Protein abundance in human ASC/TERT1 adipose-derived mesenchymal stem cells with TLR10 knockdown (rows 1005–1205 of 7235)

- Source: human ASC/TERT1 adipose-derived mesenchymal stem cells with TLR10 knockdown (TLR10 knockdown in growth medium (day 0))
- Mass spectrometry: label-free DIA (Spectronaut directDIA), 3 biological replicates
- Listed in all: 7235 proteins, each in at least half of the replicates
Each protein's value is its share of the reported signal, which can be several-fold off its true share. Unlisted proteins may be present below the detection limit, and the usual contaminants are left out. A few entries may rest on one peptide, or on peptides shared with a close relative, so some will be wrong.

1005. MCU, Calcium uniporter protein, mitochondrial: 0.014%
1006. FLII, Protein flightless-1 homolog: 0.014%
1007. UPF1, Regulator of nonsense transcripts 1: 0.014%
1008. BCAP31, B-cell receptor-associated protein 31: 0.014%
1009. DDX1, ATP-dependent RNA helicase DDX1: 0.014%
1010. MTCH2, Mitochondrial carrier homolog 2: 0.014%
1011. EIF2S2, Eukaryotic translation initiation factor 2 subunit 2: 0.014%
1012. NOMO2, BOS complex subunit NOMO2: 0.014%
1013. JPT2, Jupiter microtubule associated homolog 2: 0.014%
1014. GSTM2, Glutathione S-transferase Mu 2: 0.014%
1015. HYPK, Huntingtin-interacting protein K: 0.014%
1016. DNASE2, Deoxyribonuclease-2-alpha: 0.014%
1017. BCAT1, Branched-chain-amino-acid aminotransferase, cytosolic: 0.014%
1018. CMPK1, UMP-CMP kinase: 0.014%
1019. ALYREF, THO complex subunit 4: 0.014%
1020. CFDP1, Craniofacial development protein 1: 0.014%
1021. ARL2, ADP-ribosylation factor-like protein 2: 0.014%
1022. CPSF6, Cleavage and polyadenylation specificity factor subunit 6: 0.013%
1023. SCARB2, Lysosome membrane protein 2: 0.013%
1024. RAB10, Ras-related protein Rab-10: 0.013%
1025. GLRX, Glutaredoxin-1: 0.013%
1026. GDI1, Rab GDP dissociation inhibitor alpha: 0.013%
1027. ATL3, Atlastin-3: 0.013%
1028. RBM4, RNA-binding protein 4: 0.013%
1029. UBA2, SUMO-activating enzyme subunit 2: 0.013%
1030. NDUFB10, NADH dehydrogenase [ubiquinone] 1 beta subcomplex subunit 10: 0.013%
1031. CYB5B, Cytochrome b5 type B: 0.013%
1032. NDUFB11, NADH dehydrogenase [ubiquinone] 1 beta subcomplex subunit 11, mitochondrial: 0.013%
1033. CRYZ, Quinone oxidoreductase: 0.013%
1034. COX6B1, Cytochrome c oxidase subunit 6B1: 0.013%
1035. PGM2, Phosphopentomutase: 0.013%
1036. OGDH, 2-oxoglutarate dehydrogenase complex component E1: 0.013%
1037. HECTD1, E3 ubiquitin-protein ligase HECTD1: 0.013%
1038. TWF1, Twinfilin-1: 0.013%
1039. COPS5, COP9 signalosome complex subunit 5: 0.013%
1040. NCKAP1L, Nck-associated protein 1-like: 0.013%
1041. SPTBN1, Spectrin beta chain, non-erythrocytic 1: 0.013%
1042. PTGR1, Prostaglandin reductase 1: 0.013%
1043. ACOT9, Acyl-coenzyme A thioesterase 9, mitochondrial: 0.013%
1044. CD151, CD151 antigen: 0.013%
1045. NUDT21, Cleavage and polyadenylation specificity factor subunit 5: 0.013%
1046. P3H3, Prolyl 3-hydroxylase 3: 0.013%
1047. USP5, Ubiquitin carboxyl-terminal hydrolase 5: 0.013%
1048. EIF3M, Eukaryotic translation initiation factor 3 subunit M: 0.013%
1049. MAT2B, Methionine adenosyltransferase 2 subunit beta: 0.013%
1050. DHX15, ATP-dependent RNA helicase DHX15: 0.013%
1051. ACOT7, Cytosolic acyl coenzyme A thioester hydrolase: 0.013%
1052. METAP1, Methionine aminopeptidase 1: 0.013%
1053. TCEA1, Transcription elongation factor A protein 1: 0.013%
1054. NUCKS1, Nuclear ubiquitous casein and cyclin-dependent kinase substrate 1: 0.013%
1055. NPLOC4, Nuclear protein localization protein 4 homolog: 0.013%
1056. BUB3, Mitotic checkpoint protein BUB3: 0.013%
1057. ARL6IP5, PRA1 family protein 3: 0.013%
1058. RAD23B, UV excision repair protein RAD23 homolog B: 0.013%
1059. PSMD1, 26S proteasome non-ATPase regulatory subunit 1: 0.013%
1060. RAB14, Ras-related protein Rab-14: 0.013%
1061. OXSR1, Serine/threonine-protein kinase OSR1: 0.013%
1062. TMEM119, Transmembrane protein 119: 0.013%
1063. WIPI1, WD repeat domain phosphoinositide-interacting protein 1: 0.013%
1064. SRP54, Signal recognition particle subunit SRP54: 0.013%
1065. SLC12A2, Solute carrier family 12 member 2: 0.013%
1066. POFUT1, GDP-fucose protein O-fucosyltransferase 1: 0.013%
1067. PPP1R14B, Protein phosphatase 1 regulatory subunit 14B: 0.013%
1068. SF3A3, Splicing factor 3A subunit 3: 0.013%
1069. LRRC40, Leucine-rich repeat-containing protein 40: 0.013%
1070. VTA1, Vacuolar protein sorting-associated protein VTA1 homolog: 0.013%
1071. CCDC124, Coiled-coil domain-containing protein 124: 0.013%
1072. SNX5, Sorting nexin-5: 0.013%
1073. LSM2, U6 snRNA-associated Sm-like protein LSm2: 0.013%
1074. SNRPB, Small nuclear ribonucleoprotein-associated proteins B and B': 0.013%
1075. PSMB4, Proteasome subunit beta type-4: 0.013%
1076. MT-ATP6, ATP synthase F(0) complex subunit a: 0.013%
1077. DYNLL2, Dynein light chain 2, cytoplasmic: 0.013%
1078. RANGAP1, Ran GTPase-activating protein 1: 0.013%
1079. CSRP1, Cysteine and glycine-rich protein 1: 0.013%
1080. GGH, Gamma-glutamyl hydrolase: 0.013%
1081. NDUFA5, NADH dehydrogenase [ubiquinone] 1 alpha subcomplex subunit 5: 0.013%
1082. DDAH1, N(G),N(G)-dimethylarginine dimethylaminohydrolase 1: 0.013%
1083. TRIR, Telomerase RNA component interacting RNase: 0.012%
1084. HSD17B10, 3-hydroxyacyl-CoA dehydrogenase type-2: 0.012%
1085. CAPRIN1, Caprin-1: 0.012%
1086. SRPRB, Signal recognition particle receptor subunit beta: 0.012%
1087. ARHGDIB, Rho GDP-dissociation inhibitor 2: 0.012%
1088. EHD3, EH domain-containing protein 3: 0.012%
1089. RPS5, Small ribosomal subunit protein uS7: 0.012%
1090. NNMT, Nicotinamide N-methyltransferase: 0.012%
1091. CLASP2, CLIP-associating protein 2: 0.012%
1092. GFUS, GDP-L-fucose synthase: 0.012%
1093. CEP170, Centrosomal protein of 170 kDa: 0.012%
1094. UQCRC2, Cytochrome b-c1 complex subunit 2, mitochondrial: 0.012%
1095. NPC2, NPC intracellular cholesterol transporter 2: 0.012%
1096. COPS8, COP9 signalosome complex subunit 8: 0.012%
1097. ACOT1, Acyl-coenzyme A thioesterase 1: 0.012%
1098. CTPS1, CTP synthase 1: 0.012%
1099. PPIL1, Peptidyl-prolyl cis-trans isomerase-like 1: 0.012%
1100. RTRAF, RNA transcription, translation and transport factor protein: 0.012%
1101. RPA3, Replication protein A 14 kDa subunit: 0.012%
1102. MOB1B/MOB1A, MOB kinase activator 1B: 0.012%
1103. CCDC50, Coiled-coil domain-containing protein 50: 0.012%
1104. RHOG, Rho-related GTP-binding protein RhoG: 0.012%
1105. SNRPE, Small nuclear ribonucleoprotein E: 0.012%
1106. SRP72, Signal recognition particle subunit SRP72: 0.012%
1107. MAPK1, Mitogen-activated protein kinase 1: 0.012%
1108. ARF6, ADP-ribosylation factor 6: 0.012%
1109. SORD, Sorbitol dehydrogenase: 0.012%
1110. SSR4, Translocon-associated protein subunit delta: 0.012%
1111. SNTB2, Beta-2-syntrophin: 0.012%
1112. CSK, Tyrosine-protein kinase CSK: 0.012%
1113. FARSA, Phenylalanine--tRNA ligase alpha subunit: 0.012%
1114. PPP1R7, Protein phosphatase 1 regulatory subunit 7: 0.012%
1115. GRHPR, Glyoxylate reductase/hydroxypyruvate reductase: 0.012%
1116. AKAP12, A-kinase anchor protein 12: 0.012%
1117. LSS, Lanosterol synthase: 0.012%
1118. PFDN2, Prefoldin subunit 2: 0.012%
1119. PCNP, PEST proteolytic signal-containing nuclear protein: 0.012%
1120. ATP6V1A, V-type proton ATPase catalytic subunit A: 0.012%
1121. ATP5F1D, ATP synthase F(1) complex subunit delta, mitochondrial: 0.012%
1122. MPI, Mannose-6-phosphate isomerase: 0.012%
1123. AHCYL1, S-adenosylhomocysteine hydrolase-like protein 1: 0.012%
1124. CD81, CD81 antigen: 0.012%
1125. PCK2, Phosphoenolpyruvate carboxykinase [GTP], mitochondrial: 0.012%
1126. ADD1, Alpha-adducin: 0.012%
1127. DTD1, D-aminoacyl-tRNA deacylase 1: 0.012%
1128. SARS1, Serine--tRNA ligase, cytoplasmic: 0.012%
1129. EIF5, Eukaryotic translation initiation factor 5: 0.012%
1130. ADAR, Double-stranded RNA-specific adenosine deaminase: 0.012%
1131. NDUFB4, NADH dehydrogenase [ubiquinone] 1 beta subcomplex subunit 4: 0.012%
1132. UFL1, E3 UFM1-protein ligase 1: 0.012%
1133. DBN1, Drebrin: 0.012%
1134. OCIAD1, OCIA domain-containing protein 1: 0.012%
1135. DPP7, Dipeptidyl peptidase 2: 0.012%
1136. PPP3CA, Protein phosphatase 3 catalytic subunit alpha: 0.012%
1137. TOP1, DNA topoisomerase 1: 0.012%
1138. PRRC1, Protein PRRC1: 0.012%
1139. GMPS, GMP synthase [glutamine-hydrolyzing]: 0.012%
1140. DYNC1LI1, Cytoplasmic dynein 1 light intermediate chain 1: 0.012%
1141. ACTBL2, Beta-actin-like protein 2: 0.012%
1142. PFDN5, Prefoldin subunit 5: 0.012%
1143. CARS1, Cysteine--tRNA ligase, cytoplasmic: 0.012%
1144. PRAF2, PRA1 family protein 2: 0.012%
1145. QKI, KH domain-containing RNA-binding protein QKI: 0.012%
1146. MT2A, Metallothionein-2: 0.012%
1147. VAPA, Vesicle-associated membrane protein-associated protein A: 0.012%
1148. USP10, Ubiquitin carboxyl-terminal hydrolase 10: 0.012%
1149. GSTK1, Glutathione S-transferase kappa 1: 0.012%
1150. SUPT16H, FACT complex subunit SPT16: 0.012%
1151. EIF5B, Eukaryotic translation initiation factor 5B: 0.012%
1152. ACOT2, Acyl-coenzyme A thioesterase 2, mitochondrial: 0.012%
1153. NDUFV2, NADH dehydrogenase [ubiquinone] flavoprotein 2, mitochondrial: 0.012%
1154. TPP2, Tripeptidyl-peptidase 2: 0.011%
1155. GMPPA, Mannose-1-phosphate guanylyltransferase regulatory subunit alpha: 0.011%
1156. TCOF1, Treacle protein: 0.011%
1157. EML5, Echinoderm microtubule-associated protein-like 5: 0.011%
1158. PRPF31, U4/U6 small nuclear ribonucleoprotein Prp31: 0.011%
1159. UBE2Q1, Ubiquitin-conjugating enzyme E2 Q1: 0.011%
1160. CHST2, Carbohydrate sulfotransferase 2: 0.011%
1161. GPS1, COP9 signalosome complex subunit 1: 0.011%
1162. DNAJA1, DnaJ homolog subfamily A member 1: 0.011%
1163. NUMA1, Nuclear mitotic apparatus protein 1: 0.011%
1164. LAMTOR3, Ragulator complex protein LAMTOR3: 0.011%
1165. IL21, Interleukin-21: 0.011%
1166. ADSS2, Adenylosuccinate synthetase isozyme 2: 0.011%
1167. SCD, Stearoyl-CoA desaturase: 0.011%
1168. RBM39, RNA-binding protein 39: 0.011%
1169. RMDN1, Regulator of microtubule dynamics protein 1: 0.011%
1170. DKC1, H/ACA ribonucleoprotein complex subunit DKC1: 0.011%
1171. KPNA6, Importin subunit alpha-7: 0.011%
1172. AP3D1, AP-3 complex subunit delta-1: 0.011%
1173. HDGFL2, Hepatoma-derived growth factor-related protein 2: 0.011%
1174. USP14, Ubiquitin carboxyl-terminal hydrolase 14: 0.011%
1175. ASL, Argininosuccinate lyase: 0.011%
1176. FAM162A, Protein FAM162A: 0.011%
1177. NOP2, 28S rRNA (cytosine(4447)-C(5))-methyltransferase: 0.011%
1178. GGCT, Gamma-glutamylcyclotransferase: 0.011%
1179. CARM1, Histone-arginine methyltransferase CARM1: 0.011%
1180. PTK2, Focal adhesion kinase 1: 0.011%
1181. PSMD11, 26S proteasome non-ATPase regulatory subunit 11: 0.011%
1182. VBP1, Prefoldin subunit 3: 0.011%
1183. SPG21, Maspardin: 0.011%
1184. H1-0, Histone H1.0: 0.011%
1185. HDAC2, Histone deacetylase 2: 0.011%
1186. TP53BP1, TP53-binding protein 1: 0.011%
1187. METAP2, Methionine aminopeptidase 2: 0.011%
1188. PAPSS2, Bifunctional 3'-phosphoadenosine 5'-phosphosulfate synthase 2: 0.011%
1189. FUCA1, Tissue alpha-L-fucosidase: 0.011%
1190. SNX9, Sorting nexin-9: 0.011%
1191. LRRK1, Leucine-rich repeat serine/threonine-protein kinase 1: 0.011%
1192. EHD2, EH domain-containing protein 2: 0.011%
1193. POFUT2, GDP-fucose protein O-fucosyltransferase 2: 0.011%
1194. CRAT, Carnitine O-acetyltransferase: 0.011%
1195. ESD, S-formylglutathione hydrolase: 0.011%
1196. GAA, Lysosomal alpha-glucosidase: 0.011%
1197. SEC62, Translocation protein SEC62: 0.011%
1198. SNX2, Sorting nexin-2: 0.011%
1199. MCM4, DNA replication licensing factor MCM4: 0.011%
1200. G3BP1, Ras GTPase-activating protein-binding protein 1: 0.011%
1201. ECHS1, Enoyl-CoA hydratase, mitochondrial: 0.011%
1202. CLINT1, Clathrin interactor 1: 0.011%
1203. OGFOD3, 2-oxoglutarate and iron-dependent oxygenase domain-containing protein 3: 0.011%
1204. ASAP1, Arf-GAP with SH3 domain, ANK repeat and PH domain-containing protein 1: 0.011%
1205. TMEM260, Protein O-mannosyl-transferase TMEM260: 0.011%